== IARS2 – Isoleucine--tRNA ligase, mitochondrial, Sus scrofa ==

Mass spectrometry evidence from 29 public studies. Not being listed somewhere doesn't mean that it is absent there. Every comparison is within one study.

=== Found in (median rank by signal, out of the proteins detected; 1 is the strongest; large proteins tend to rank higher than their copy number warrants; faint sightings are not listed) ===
• anterior pituitary cells — #170 of 6400 (1 study)
• granulosa cells — #230 of 3100 (1 study)
• left ventricle — #400 of 5000 (1 study)
• right ventricle — #410 of 5000 (1 study)
• pituitary gland — #490 of 6400 (1 study)
• left atrium — #450 of 5200 (1 study)
• right atrium — #480 of 5200 (1 study)
• caudate nucleus — #520 of 5100 (1 study)
• oocytes — #330 of 1700 (1 study)
• cerebral cortex — #540 of 4600 (1 study)
• heart — #360 of 1400 (1 study)
• kidney — #600 of 3300 (1 study)
• heart — #530 of 2400 (1 study)
• heart left ventricle — #650 of 2400 (2 studies, 550 to 750)
• sperm — #540 of 1700 (1 study)
• vocal fold — #570 of 1600 (1 study)
• sperm — #700 of 1800 (1 study)
• pancreatic ductal organoids — #1700 of 8300 (1 study)
• pancreas — #1600 of 6500 (2 studies, 1400 to 1800)
• longissimus dorsi muscle — #1400 of 5100 (1 study)
• duodenum — #1300 of 3500 (1 study)
• skeletal muscle — #1300 of 3000 (1 study)
• ileum — #1300 of 3300 (1 study)
• jejunum — #1400 of 3500 (1 study)
• endometrium — #1700 of 5100 (1 study)
• liver — #1600 of 3700 (2 studies, 1200 to 2000)
• stomach pylorus — #1400 of 3000 (1 study)
• distal colon — #1500 of 3200 (1 study)
• artery — #1300 of 2100 (1 study)
• lung — #1900 of 4600 (1 study)
• lung — #2300 of 6100 (1 study)
• proximal colon — #1700 of 3500 (1 study)
• IPEC-J2 cells (Sus scrofa with Salmonella enterica) — #1400 of 2100 (1 study)
• cecum — #1800 of 3500 (1 study)
• peripheral blood mononuclear cells — #1700 of 2800 (1 study)
• lung lower lobe — #1800 of 3200 (1 study)
• lung upper lobe — #1800 of 2900 (1 study)
• stomach fundus — #1600 of 2400 (1 study)